**s10ag (Protein S100-A16-like), Salmo salar**

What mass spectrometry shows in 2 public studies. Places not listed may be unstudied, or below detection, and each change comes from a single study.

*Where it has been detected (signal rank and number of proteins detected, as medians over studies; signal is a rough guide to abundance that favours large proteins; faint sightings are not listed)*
  skin mucus  no. 200 of 860 (1 study)
  telencephalon  no. 3600 of 9700 (1 study)
  cerebellum  no. 4700 of 9300 (1 study)
  optic tectum  no. 5200 of 9400 (1 study)
  pituitary gland  no. 5400 of 9400 (1 study)